Chlamydomonas reinhardtii CHLRE_02g083550v5 (FAD-binding domain-containing protein)

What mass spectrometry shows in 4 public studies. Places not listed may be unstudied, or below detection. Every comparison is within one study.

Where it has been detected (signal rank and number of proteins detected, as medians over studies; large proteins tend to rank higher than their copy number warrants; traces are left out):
- cultured cells [no. 2500 of 7100 (3 studies, 840 to 5400)]

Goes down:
- stt7 knockout vs wild type — Chlamydomonas reinhardtii cells — 1.8× (n=4)
- very low CO2 (24 h) vs high CO2, in wild type — Chlamydomonas reinhardtii CC-4349 cells grown photoautotrophically — 1.6× (n=6)